# FCGBP (Uncharacterized protein) in Sus scrofa

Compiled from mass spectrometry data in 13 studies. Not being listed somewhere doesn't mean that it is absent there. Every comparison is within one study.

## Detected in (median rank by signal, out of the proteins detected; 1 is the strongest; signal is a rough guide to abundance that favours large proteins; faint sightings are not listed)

cecum; #10 of 3500 (1 study)
duodenum; #11 of 3500 (1 study)
proximal colon; #14 of 3500 (1 study)
ileum; #24 of 3300 (1 study)
distal colon; #34 of 3200 (1 study)
feces (microbial community with Sus scrofa domesticus); #16 of 160 (1 study)
jejunum; #84 of 3500 (1 study)
ileal contents; #29 of 270 (1 study)
stomach pylorus; #98 of 3000 (1 study)
vocal fold; #180 of 1600 (1 study)
stomach fundus; #270 of 2400 (1 study)
sperm; #230 of 1500 (2 studies, 60 to 410)
jejunum (Sus scrofa domesticus with Porcine epidemic diarrhea virus); #240 of 1300 (1 study)
sperm; #380 of 1700 (1 study)
jejunum; #380 of 1300 (1 study)
small intestine submucosa; #680 of 1300 (1 study)

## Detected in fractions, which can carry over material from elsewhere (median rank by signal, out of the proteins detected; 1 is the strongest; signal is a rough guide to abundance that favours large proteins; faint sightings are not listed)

seminal plasma, extracellular vesicles; #30 of 1500 (4 studies, 6 to 32)

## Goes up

blood plasma of female Yorkshire pigs depleted of abundant proteins, 36 h into the experiment; abdominal sepsis with early APRV vs sham laparotomy: 2.2-fold (n=4)
jejunum of 7-day-old piglets; PEDV infection vs uninfected control: 1.6-fold (n=7)